**ATP-binding cassette sub-family C member 5 (Abcc5) in Rattus norvegicus**

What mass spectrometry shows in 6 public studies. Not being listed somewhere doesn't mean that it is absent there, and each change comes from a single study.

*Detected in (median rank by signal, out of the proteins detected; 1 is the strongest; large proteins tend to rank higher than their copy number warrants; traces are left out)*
NR8383 cells	rank 1700 of 6000 (1 study)
blood	rank 890 of 1400 (1 study)
spinal cord	rank 4100 of 6000 (2 studies, 3200 to 5000)

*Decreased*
rat INS-1E insulinoma cells | thapsigargin 200 nM (16 h) vs untreated | 1.4× (n=2)
rat INS-1E insulinoma cells | thapsigargin 200 nM (24 h) vs untreated | 1.5× (n=2)
rat alveolar macrophage NR8383 cells | iE-DAP (24 h) vs untreated | 1.5× (n=4)

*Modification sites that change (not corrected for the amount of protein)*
S43 phosphorylation (Q9QYM0): differentiated rat L6 myotubes | hyperosmotic stress vs untreated | 1.7× higher (n=3)